Transmembrane reductase CYB561D2 (Cyb561d2) in Mus musculus

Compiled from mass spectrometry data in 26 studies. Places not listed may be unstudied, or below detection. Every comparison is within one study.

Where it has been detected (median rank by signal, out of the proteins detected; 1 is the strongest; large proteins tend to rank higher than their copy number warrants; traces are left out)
* γδT17 cells; #1200 of 6100 (1 study)
* CD4+ T cells; #2800 of 7400 (3 studies, 1500 to 4700)
* late 2-cell embryo; #2600 of 5200 (2 studies, 2100 to 3100)
* late 1-cell embryo; #2900 of 5200 (2 studies, 2600 to 3100)
* spinal cord macrophages; #3800 of 8400 (1 study)
* pancreatic islets; #3800 of 8500 (2 studies, 2900 to 4800)
* naive CD8+ T cells; #2800 of 4300 (1 study)
* MII oocytes; #3200 of 5200 (2 studies, 3000 to 3400)
* bone marrow-derived macrophages; #3700 of 6300 (2 studies, 3200 to 4200)
* CD8+ T cells; #4000 of 6800 (4 studies, 2600 to 4600)
* mini-oocytes; #3900 of 6000 (1 study)
* primary neurons; #4900 of 9200 (1 study)
* Th2 cells; #4500 of 7100 (1 study)
* microglia; #5100 of 8500 (2 studies, 3700 to 6500)
* colon; #6000 of 9400 (2 studies, 5700 to 6300)

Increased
* MYCi361 vs untreated, both activated, in primary B cells from mouse lymph nodes: 1.7x (n=3)
* CD3/CD28 activation for 24 h vs non-stimulated, empty vector, in primary CD4+ T cells from mice transduced with an empty vector: 1.6x (n=4)
* CD3/CD28 activation for 48 h vs non-stimulated, empty vector, in primary CD4+ T cells from mice transduced with an empty vector: 1.7x (n=4)
* CYLD-deficient vs wild-type, day 4 of reprogramming, in mouse embryonic fibroblasts and early iPSC colonies during reprogramming with Yamanaka factors: 2.2x (n=3)
* Ctu1 knockout vs control, both with 50 nM rapamycin, in mouse EPP2 pancreatic cancer cells with doxycycline-induced Cas9: 1.9x (n=5)
* 4 weeks vs 1 week of age, in spleen of C57BL/6J mice: 2.6x (n=10)

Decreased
* Myc knockout vs control, in splenic follicular B cells from mice, sorted and activated in culture with anti-IgM and IL-4 for 24 h: quantified only in Control (n=3)
* activated vs naive, in primary B cells from mouse lymph nodes: 1.6x (n=3)
* 4 weeks vs 1 week of age, in brain of C57BL/6J mice: 2x (n=9)
* CD3/CD28 stimulation for 48 h vs not stimulated, Foxk1 knockout, in CD8+ T cells from wild-type mice: 2.2x (n=4)